## Apoa4 Apolipoprotein A-IV in Mus musculus

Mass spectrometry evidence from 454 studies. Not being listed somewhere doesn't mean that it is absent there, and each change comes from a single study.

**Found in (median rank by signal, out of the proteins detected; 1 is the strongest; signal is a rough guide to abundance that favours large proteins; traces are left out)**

• amniotic fluid  no. 4 of 530 (1 study)
• ascites  no. 18 of 1500 (2 studies, 12 to 23)
• synovial fluid  no. 33 of 2000 (1 study)
• blood plasma (Mus musculus with Candida albicans)  no. 16 of 450 (1 study)
• blood serum  no. 16 of 350 (7 studies, 13 to 54)
• cerebrospinal fluid  no. 28 of 900 (8 studies, middle half 24 to 36)
• blood plasma  no. 22 of 450 (20 studies, middle half 16 to 27)
• epididymal white adipose tissue  no. 84 of 4800 (5 studies, 25 to 210)
• subcutaneous white adipose tissue  no. 110 of 6100 (3 studies, 81 to 150)
• gonadal adipose tissue  no. 130 of 6400 (1 study)
• mammary xenograft tumor (Homo sapiens with Mus musculus)  no. 150 of 8100 (1 study)
• peritoneal fluid  no. 28 of 160 (1 study)
• bronchoalveolar lavage fluid  no. 66 of 690 (4 studies, 35 to 180)
• left atrium  no. 190 of 5500 (1 study)
• kidney abscess (Mus musculus with Staphylococcus aureus)  no. 130 of 2100 (1 study)
• skin  no. 160 of 2700 (3 studies, 100 to 350)
• abscess interface (Mus musculus with Staphylococcus aureus)  no. 140 of 2200 (1 study)
• kidney cortex  no. 130 of 1800 (1 study)
• intestine  no. 250 of 6000 (4 studies, 31 to 840)
• aorta  no. 170 of 2800 (6 studies, 55 to 870)
• brain interstitial fluid  no. 74 of 510 (1 study)
• cecal submucosal edema  no. 150 of 2100 (1 study)
• back skin  no. 200 of 3600 (1 study)
• neuroblastoma tumor  no. 310 of 8200 (2 studies, 200 to 420)
• embryo head  no. 310 of 7400 (1 study)
• gonadal white adipose tissue  no. 120 of 1000 (1 study)
• aortic arch  no. 150 of 1700 (3 studies, 99 to 190)
• rectus femoris muscle  no. 190 of 2700 (1 study)
• pancreatic ductal adenocarcinoma xenograft (Homo sapiens with Mus musculus)  no. 200 of 2800 (1 study)
• bloodstream-form parasites (Trypanosoma brucei brucei with Mus musculus)  no. 280 of 5300 (1 study)
• humerus  no. 66 of 240 (1 study)
• forepaw  no. 260 of 3500 (1 study)
• saliva  no. 230 of 2700 (1 study)
• ovary  no. 390 of 6900 (2 studies, 330 to 450)
• sciatic nerve  no. 350 of 5500 (6 studies, 190 to 1700)
• urinary catheter (Mus musculus with Enterococcus faecalis)  no. 56 of 140 (1 study)
• small intestine  no. 380 of 6000 (2 studies, 240 to 530)
• diaphragm  no. 390 of 6100 (1 study)
• tendon  no. 300 of 3000 (2 studies, 280 to 320)
• intestinal villus  no. 180 of 1000 (1 study)
• heart infarct border zone  no. 300 of 2900 (1 study)
• lung  no. 410 of 5000 (22 studies, middle half 200 to 710)
• seminal vesicle  no. 140 of 560 (1 study)
• feces (microbial community with Mus musculus)  no. 160 of 750 (1 study)
• cochlea  no. 230 of 1300 (1 study)
• adipose tissue  no. 520 of 6500 (1 study)
• urine  no. 160 of 640 (3 studies, 18 to 440)
• heart  no. 400 of 3400 (37 studies, middle half 300 to 580)
• visceral adipose tissue  no. 560 of 6300 (2 studies, 390 to 730)
• thoracic aorta  no. 470 of 4400 (2 studies, 300 to 640)
• muscle  no. 430 of 3500 (2 studies, 310 to 550)
• heart left ventricle  no. 370 of 2500 (8 studies, middle half 330 to 460)
• cardiac outflow tract  no. 580 of 6200 (1 study)
• carotid artery  no. 130 of 300 (1 study)
• stomach  no. 690 of 7700 (3 studies, 500 to 1500)
• left ventricle  no. 540 of 4700 (6 studies, 210 to 870)
• intestinal crypts  no. 490 of 3800 (2 studies, 420 to 550)
• quadriceps muscle  no. 460 of 3100 (3 studies, 270 to 580)
• right ventricle  no. 570 of 4800 (4 studies, 310 to 990)
• sublingual gland  no. 530 of 3900 (1 study)
• lung tumor  no. 610 of 5000 (2 studies, 130 to 1100)
• brown adipose tissue  no. 580 of 3800 (12 studies, middle half 420 to 810)
• soleus muscle  no. 560 of 3500 (8 studies, middle half 270 to 740)
• gastrocnemius muscle  no. 540 of 3100 (6 studies, 290 to 1000)
• subcutaneous adipose tissue  no. 780 of 6200 (2 studies, 500 to 1000)
• skeletal muscle  no. 560 of 3200 (16 studies, middle half 240 to 700)
• paw skin  no. 830 of 6900 (2 studies, 770 to 890)
• hypothalamus  no. 800 of 6200 (6 studies, 450 to 3000)
• neocortex  no. 750 of 5100 (1 study)
• large intestine  no. 920 of 7300 (1 study)
• submandibular gland  no. 680 of 3900 (1 study)
• bone marrow  no. 980 of 7600 (2 studies, 750 to 1200)
• small mesenteric artery  no. 390 of 1100 (1 study)
• kidney  no. 870 of 5100 (26 studies, middle half 470 to 1100)
• hepatocytes  no. 890 of 5300 (4 studies, 620 to 1600)
• primary hepatocytes  no. 880 of 4900 (2 studies, 640 to 1100)
• jejunum  no. 840 of 4500 (4 studies, 190 to 3000)
• liver  no. 880 of 4800 (89 studies, middle half 550 to 1200)
• prostate  no. 710 of 3100 (2 studies, 420 to 1000)
• triceps brachii muscle  no. 580 of 2000 (1 study)
• flexor digitorum brevis muscle  no. 540 of 1700 (1 study)
• periodontal ligament  no. 310 of 500 (1 study)
• spleen  no. 1200 of 7500 (9 studies, middle half 1100 to 1500)
• frontal cortex  no. 920 of 4200 (1 study)
• muscle-tendon junction  no. 860 of 3400 (1 study)
• extensor digitorum longus muscle  no. 880 of 3400 (2 studies, 570 to 1200)
• pancreas  no. 1100 of 4800 (4 studies, 650 to 1200)
• testis  no. 1200 of 5500 (8 studies, middle half 680 to 1600)
• colon epithelial cells  no. 1300 of 6800 (3 studies, 1300 to 2500)
• colonic mucus  no. 620 of 1500 (1 study)
• gonadal white adipocytes  no. 1400 of 7600 (1 study)
• cecum  no. 1100 of 4200 (1 study)
• cecal contents (microbial community with Mus musculus)  no. 710 of 1800 (1 study)
• intestinal smooth muscle  no. 530 of 960 (1 study)
• head  no. 1300 of 5800 (1 study)
• cornea  no. 520 of 880 (1 study)
• small intestine epithelium  no. 1200 of 4200 (2 studies)
• middle cerebral artery  no. 600 of 1100 (1 study)
• peripheral nerve  no. 1000 of 2900 (1 study)
• cornea (Mus musculus with Homo sapiens)  no. 540 of 830 (1 study)
• ileum (Mus musculus with Schistosoma mansoni)  no. 620 of 1100 (1 study)
• tibialis anterior muscle  no. 850 of 2000 (3 studies, 440 to 1400)
• ileum  no. 1500 of 6100 (1 study)
• thymus  no. 1700 of 7900 (2 studies, 830 to 2700)
• glomerulus  no. 1600 of 6100 (5 studies, 260 to 4100)
• colon (Mus musculus with Citrobacter rodentium)  no. 1400 of 4700 (1 study)
• posterior presomitic mesoderm  no. 1800 of 7400 (1 study)
• spinal cord  no. 1300 of 3400 (4 studies, 970 to 3200)
• colon  no. 1300 of 3400 (11 studies, middle half 980 to 1500)
• cerebellum  no. 1500 of 4500 (4 studies, 1000 to 2300)
• dorsal root ganglion  no. 2000 of 7900 (3 studies, 2000 to 2600)
• right atrium  no. 1700 of 5500 (2 studies, 200 to 3200)
• lens  no. 1300 of 3200 (1 study)
• kidney tubules  no. 1800 of 6100 (2 studies, 1200 to 2400)
• embryo  no. 1800 of 5700 (1 study)
• skeletal muscle fibers  no. 990 of 1700 (2 studies, 890 to 1100)
• intestinal epithelial cells  no. 2200 of 7300 (1 study)
• anterior presomitic mesoderm  no. 2400 of 7500 (1 study)
• sperm  no. 1700 of 3800 (2 studies, 1200 to 2200)
• retina  no. 2300 of 6800 (2 studies, 2100 to 2500)
• somites  no. 2400 of 7500 (1 study)
• proximal colon  no. 2200 of 5900 (1 study)
• superior mesenteric artery  no. 1400 of 2400 (1 study)
• cerebral cortex  no. 2300 of 6700 (8 studies, middle half 2100 to 2600)
• gastric epithelial cells  no. 1900 of 4400 (1 study)
• prefrontal cortex  no. 2200 of 5600 (2 studies, 1400 to 3100)
• peritoneal exudate cells  no. 2100 of 4700 (1 study)
• distal colon  no. 2400 of 6000 (1 study)
• peritoneal mast cells  no. 2100 of 4700 (1 study)
• colon epithelium (Mus musculus with Citrobacter rodentium)  no. 2500 of 6300 (1 study)
• brain  no. 2400 of 5900 (18 studies, middle half 1800 to 3300)
• femur  no. 2000 of 3700 (2 studies, 28 to 4000)
• olfactory bulb  no. 1800 of 2800 (1 study)
• cortex  no. 2800 of 6700 (1 study)
• hippocampus  no. 2900 of 6600 (13 studies, middle half 2400 to 3600)
• thalamus  no. 3600 of 8800 (1 study)
• dentate gyrus  no. 2700 of 4700 (1 study)
• embryonic cerebral cortex  no. 3300 of 6200 (2 studies, 2400 to 4200)
• peritoneal macrophages  no. 3500 of 6800 (1 study)
• hippocampal CA pyramidal cell layer  no. 2600 of 3800 (1 study)
• kidney glomerulus  no. 4100 of 8800 (1 study)
• calvaria  no. 3000 of 4600 (1 study)
• nucleus accumbens  no. 3300 of 5400 (1 study)
• neural retina  no. 3400 of 5300 (1 study)
• splenic red pulp macrophages  no. 3800 of 6400 (1 study)
• pelvis  no. 3900 of 6100 (1 study)
• CD8+ T cells  no. 4500 of 7700 (1 study)
• glomeruli  no. 5200 of 9700 (1 study)
• forearm bone  no. 4500 of 6400 (1 study)

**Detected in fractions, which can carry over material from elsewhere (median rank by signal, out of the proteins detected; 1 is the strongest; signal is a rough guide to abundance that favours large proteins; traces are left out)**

• heart, amyloid fibrils  no. 4 of 310 (1 study)
• blood serum, VLDL  no. 12 of 960 (1 study)
• blood plasma, extracellular vesicles  no. 22 of 1500 (3 studies, 20 to 100)
• blood serum, HDL  no. 21 of 610 (1 study)
• bronchoalveolar lavage fluid, extracellular vesicles  no. 14 of 280 (2 studies, 10 to 19)
• blood serum, depleted of abundant proteins  no. 28 of 740 (5 studies, 4 to 88)
• liver, extracellular matrix  no. 64 of 2800 (1 study)
• blood serum, LDL  no. 27 of 400 (1 study)
• cerebrospinal fluid, depleted of abundant proteins  no. 30 of 220 (1 study)
• blood serum, chylomicrons  no. 42 of 320 (1 study)
• blood plasma, VLDL  no. 31 of 170 (1 study)
• blood plasma, depleted of abundant proteins  no. 29 of 130 (2 studies, 23 to 35)
• kidney, nuclear extract  no. 240 of 7200 (1 study)
• triceps brachii muscle, soluble fraction  no. 75 of 720 (1 study)
• lung, nuclear extract  no. 270 of 7400 (1 study)
• heart, membranes  no. 240 of 4900 (1 study)
• blood plasma, extracellular vesicles (Mus musculus with Homo sapiens with Plasmodium vivax)  no. 56 of 250 (1 study)
• lung, soluble fraction  no. 170 of 1900 (1 study)
• small intestine, extracellular vesicles  no. 120 of 900 (1 study)
• lung, insoluble fraction  no. 220 of 2000 (1 study)
• heart left ventricle, soluble fraction  no. 310 of 3800 (1 study)
• primary hepatocytes, insoluble fraction  no. 280 of 2200 (1 study)
• intestine, integral membranes  no. 290 of 1900 (1 study)
• blood serum, glycoprotein enrichment  no. 160 of 600 (1 study)
• liver, membranes  no. 410 of 3500 (1 study)
• skeletal muscle, cytosol  no. 310 of 1500 (1 study)
• dental epithelium, nucleus  no. 520 of 2000 (1 study)
• liver, mitochondria  no. 540 of 2100 (2 studies, 530 to 560)
• skeletal muscle, soluble fraction  no. 660 of 3100 (1 study)
• pancreas, soluble fraction  no. 760 of 4000 (1 study)
• Engelbreth-Holm-Swarm sarcoma, extracellular matrix  no. 490 of 1600 (1 study)
• heart, decellularized extracellular matrix  no. 660 of 2600 (1 study)
• liver, cytoplasm  no. 1200 of 6600 (1 study)
• liver, nuclear extract  no. 1400 of 6500 (1 study)

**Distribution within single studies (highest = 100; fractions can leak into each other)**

• liver 100, kidney 88, brain 29
• intestinal villus 100, intestinal smooth muscle 28, intestinal crypt (Paneth cell-enriched) 13
• lung 100, kidney 1
• tendon 100, skeletal muscle 40, muscle-tendon junction 21
• kidney 100, liver 69, brain 36
• subcutaneous white adipose tissue 100, gonadal adipose tissue 88, heart 60, kidney 58, down to spleen 5
• sciatic nerve 100, paw skin 28, dorsal root ganglion 12, dorsal spinal cord 4

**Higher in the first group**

• aorta arch of adult male Ldlr-/- mice | high-fat diet vs normal chow diet | 2.1× (n=5)
• aorta of Ldlr-deficient mice | high-fat diet vs regular chow diet, 3 months | 1.9× (n=4)
• aorta of Ldlr-deficient mice | high-fat diet vs regular chow diet, 6 months | 2.1× (n=4)
• blood plasma of male C57BL/6J mice | high-fat diet vs chow diet, both without exercise | 1.7× (n=11)
• blood plasma of C57BL/6J wild-type mice | Candida albicans infection vs naive, in wild-type mice | 2.4× (n=6)
• blood plasma of 8-week-old C57BL/6J wild-type mice | yeast infection (72 h) vs naive, in wild-type mice | 2.4× (n=6)
• serum of adult male DBA/2 mice | malaria-associated ARDS at 9 days post-infection vs uninfected control | 1.8× (n=4)
• DTT/ACN-treated serum of adult male DBA/2 mice | malaria-associated ARDS at 9 days post-infection vs uninfected control | 2.6× (n=4)
• blood serum of adult male C57BL/6JCrl mice | adenine-induced chronic kidney disease vs control diet, both vehicle-treated | 1.6× (n=5)
• tibial bone marrow of adult male C57BL/6JCrl mice | adenine-induced chronic kidney disease vs control diet, both vehicle-treated | 2.5× (n=5)
• brain of C57BL/6J mice | 4 weeks vs 1 week of age | 5.8× (n=9)
• interscapular brown adipose tissue of mice | high-fat diet vs normal chow diet | 3.2× (n=4)
• brown adipose tissue of mice | 12 weeks high-fat diet vs chow diet, in wild type | 1.4× (n=4)
• brown adipose tissue of adult male C57BL/6J mice | diet-induced obesity (high-fat diet) vs normal chow control | 3× (n=6)
• carotid artery and aortic vessel segments of ApoE-/- C57BL/6J mice on a high-fat diet after tandem stenosis surgery | unstable plaque vs healthy plaque-free artery | 4.1× (n=8)
• cochleae of male BALB/c mice vs cochleae of adult male BALB/c mice | neonatal vs normal-hearing adult | 4.5× (n=3)
• EpCAM+ colonic epithelial cells sorted from distal colon of C57BL/6 mice | wild-type C. rodentium-attached cells (6 dpi) vs uninfected | 4.3× (n=3)
• EpCAM+ colonic epithelial cells sorted from distal colon of C57BL/6 mice | CRM12 C. rodentium-attached cells (6 dpi) vs uninfected | 4.8× (n=3)
• EpCAM+ colonic epithelial cells sorted from distal colon of C57BL/6 mice | C. rodentium-attached vs non-attached cells, wild-type infection at 6 dpi | 2.1× (n=3)
• EpCAM+ colonic epithelial cells sorted from distal colon of C57BL/6 mice | C. rodentium-attached vs non-attached cells, CRM12 infection at 6 dpi | 2.4× (n=3)
• duodenum of adult MCPT5Cre x ST2f/f mast cell ST2 conditional knockout mice | Hpb infection (day 14) vs naive, in mast cell ST2 cKO mice | 2.4× (n=4)
• primary hepatocytes isolated from mouse liver, cultured | Lrrc58 siRNA B vs scramble siRNA | 1.3× (n=5)
• inguinal white adipose tissue of adult male C57BL/6J mice | high-fat diet-induced obesity vs chow-fed control | 3× (n=5)
• kidney lysosomal fractions of mice | AEP knockout vs wild type | 4.5× (n=3)
• kidney of adult mice | unilateral ureteral obstruction vs sham operation | 2× (n=5)
• kidney of adult mice | high-fat diet vs standard diet, in wild-type mice | 3.7× (n=4)
• kidney of male mice | ischemia-reperfusion injury vs sham, both on methionine-deprived diet | 2.1× (n=3)
• kidney of male mice | methionine-deprived diet vs control diet, both after ischemia-reperfusion injury | 1.6× (n=3)
• kidney of mice with hepatocyte-specific Uox deletion and control mice | liver-specific Uox knockout vs control | 1.6× (n=6)
• mitochondria isolated from liver of adult C3H/HeJ mice | DEN-induced tumor vs saline-treated liver | 32× (n=8)
• mitochondria isolated from liver of adult C3H/HeJ mice | DEN-induced tumor vs nontumor tissue of DEN-treated mice | 16× (n=9)
• liver of C57BL/6N-background mice | Apc/Smad4 intestinal cancer cachexia vs wild-type littermates, females | 2.1× (n=2)
• liver of C57BL/6N-background mice | Apc/Smad4 intestinal cancer cachexia vs wild-type littermates, males | 1.5× (n=2)
• liver of mice | CDAHFD vs regular chow | 6.2× (n=6)
• liver of mice | high-fat diet vs normal chow, wild type | 4.3× (n=5)
• liver of male C57BL/6 mice | CCl4 vs olive oil control | 3.4× (n=3)
• liver of LAP-tTA/tetO-MYC mice | MYC-driven hepatocellular carcinoma (MYC on) vs normal liver (MYC off) | 2.2× (n=9)
• liver of adult C57BL/6 mice | NRF1 knockout vs control | 2.9× (n=12)
• liver of mice | HPRT1 DsiRNA lipid nanoparticles vs no lipid nanoparticles, wild type | 1.8× (n=3)
• liver of mice | HPRT1 DsiRNA lipid nanoparticles vs no lipid nanoparticles, LDLR knockout | 2.3× (n=3)
• liver tissue of adult male C57BL/6N mice on a high-fat diet vs liver tissue of adult male C57BL/6N mice on a chow diet | high-fat diet vs chow diet, both vehicle-treated | 2× (n=3)
• liver of adult male C57BL/6J mice | high-fat diet vs normal chow diet | 3.5× (n=2)
• liver of mice | advanced NASH (fibrotic) vs normal | 4.6× (n=8)
• peptidisc membrane protein library from liver of mice | high-fat diet with ethanol in drinking water vs untreated | 6.2× (n=3)
• liver of Ldlr-deficient mice | high-fat diet vs regular chow diet, 6 months | 4.4× (n=6)
• liver of mice | liver-specific Lonp1 knockout vs wild type | 3.1× (n=3)
• cytoplasmic fraction of livers from 3-month-old C57BL/6 mice | hepatocyte-specific Atg7 knockout vs control | 1.8×
• cytoplasmic fraction of livers from 3-month-old C57BL/6 mice | hepatocyte Atg7 knockout with p62 S351A vs control | 1.9×
• liver of mice | partial hepatectomy vs control | 1.8× (n=7)
• liver of adult male mice | fast food-mimicking diet vs low-fat diet, both at 22 °C for 24 weeks | 2.6× (n=6)
• liver of mice | high-fat diet vs low-fat diet | 1.8× (n=5)
• liver of mice | high-fat diet vs normal chow diet | 3.9× (n=8)
• lung tissue of mice | bleomycin-induced fibrosis at day 28 vs healthy day 0 | 1.6× (n=4)
• lung tissue of mice | bleomycin vs saline, in Vcan heterozygous mice | 2.6× (n=3)
• lung of adult C57BL/6J mice | bleomycin (21 days) vs PBS, in wild type | 2.4× (n=3)
• neocortex lysate of CD-1 mice | P0 vs E17 | 2.3× (n=3)
• pancreas of mice | cerulein-induced acute pancreatitis vs sham | 3.1× (n=6)
• proximal colon of mice | treated vs untreated | 1.5× (n=8)
• right ventricle of mice | Pkp2 conditional knockout vs control | 1.3× (n=5)
• right ventricle of adult mice | high-fat diet and L-NAME vs standard chow diet | 2.8× (n=4)
• right ventricle of adult mice | high-fat diet, L-NAME and chronic hypoxia vs standard chow diet | 2.4× (n=4)
• skin of mice | skin incision vs sham | 2.4× (n=3)
• back skin of adult mice | imiquimod with vehicle gel vs vehicle gel only | 1.9× (n=6)
• small intestinal crypts of young mice | dietary restriction vs ad libitum feeding | 2.5× (n=4)
• tears of adult female mice | corneal abrasion (18 h) vs basal, in Pax6+/- mutant mice | 53× (n=5)
• 24 h urine collections from adult LRP2(fl/fl);apoE-Cre mice | proximal tubule megalin deletion vs Cre-negative control, before cardiac arrest and CPR | 13× (n=2)
• visceral white adipose tissue of adult male C57BL/6 mice | high-fat diet vs control diet | 2.1× (n=6)
• visceral white adipose tissue of adult male C57BL/6 mice | high-fat diet in low responders vs control diet | 2.7× (n=6)

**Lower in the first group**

• TCA/acetone-precipitated serum of adult male DBA/2 mice | malaria-associated ARDS at 7 days post-infection vs uninfected control | 1.6× (n=4)
• epididymal visceral white adipose tissue of mice | 4 weeks high-fat diet then 4 weeks chow vs 8 weeks regular chow | 2.1× (n=5)
• heart of young mice | cardiac-specific Cox10 knockout vs wild type | 1.5× (n=5)
• NP-40 soluble fraction of left ventricles of 14-17 week old mice | Rbm20 R636Q knock-in vs wild type | 1.4× (n=6)
• kidney of C57BL/6J mice | 4 weeks vs 1 week of age | 7.2× (n=10)
• liver of male C57BL/6 mice | NPLC0393 vs no NPLC0393, both with CCl4 | 3× (n=3)
• ultrapure mitochondria isolated from liver of adult male C57BL/6N mice on a chow diet | IMT vs vehicle, both on a chow diet | 1.7× (n=3)
• liver of C57BL/6J mice | 4 weeks vs 1 week of age | 3.8× (n=10)
• livers of adult female mice after 24 h fasting | hepatocyte Tsc1 knockout vs wild type | 1.5× (n=4)
• livers of adult female mice after 24 h fasting | hepatocyte Tsc1 knockout with RagA GTP vs wild type | 3.3× (n=4)
• lung of adult C57BL/6J mice | Adh5 knockout vs wild type, both bleomycin-treated | 2× (n=3)
• oocyte-like cells (mini-oocytes) induced in culture from mouse embryonic stem cells vs fully grown oocytes collected from ovaries of mice | 4F mini-oocytes (day 21) vs in vivo fully grown oocytes | quantified only in In vivo oocytes (n=3)
• oocyte-like cells (mini-oocytes) induced in culture from mouse embryonic stem cells vs fully grown oocytes collected from ovaries of mice | 8F mini-oocytes (day 21) vs in vivo fully grown oocytes | quantified only in In vivo oocytes (n=3)
• neocortex lysate of CD-1 mice | E15.5 vs E14 | 1.7× (n=3)
• primary hepatocytes isolated from liver of adult male C57BL/6NTac mice and 2D-cultured vs liver of adult male C57BL/6NTac mice | 24 h 2D culture of primary hepatocytes vs whole liver | 2.7× (n=8)
• myofibrillar fraction of gastrocnemius muscle of male CD2F1 mice | C26 cancer cachexia vs saline-injected control | 2× (n=6)
• back skin of adult mice | zileuton vs vehicle gel, both with imiquimod | 2.3× (n=6)
• spleen of C57BL/6J mice | 4 weeks vs 1 week of age | 2.5× (n=10)

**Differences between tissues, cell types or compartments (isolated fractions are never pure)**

• Mus musculus | brain capillary fraction vs whole brain lysate | 1.8× higher (n=4)
• Mus musculus | cTECs vs mTECs | 1.3× lower (n=3)
• Mus musculus | dorsal spinal cord vs dorsal root ganglia | 2.6× lower (n=6)
• laser-capture microdissected regions of mouse small intestine | crypt region (Paneth cell-enriched) vs villi | 8.4× lower (n=3)
• Mus musculus | kidney vs brain | 3× higher (n=2)
• Mus musculus | kidney vs brain | 2.8× higher (n=2)
• Mus musculus nuclear extract | kidney vs liver, ZT4 | 8.3× higher (n=3)
• Mus musculus nuclear extract | kidney vs liver, ZT7 | 4.6× higher (n=3)
• Mus musculus | Lgr5-high cells vs Lgr5-low cells | 3.9× lower (n=12)
• Mus musculus | liver vs kidney | 1.7× lower (n=4)
• Mus musculus | liver vs brain | 3.5× higher (n=2)
• Mus musculus | liver vs brain | 1.9× higher (n=2)
• Mus musculus membranes | lung vs liver | 4.8× higher (n=3)
• Mus musculus nuclear extract | lung vs liver, ZT7 | 4.9× higher (n=3)
• soleus muscle of mice, dissected into parts | tendon vs central muscle | 2.6× higher (n=4)
• soleus muscle of mice, dissected into parts | tendon vs muscle-tendon junction | 4.5× higher (n=4)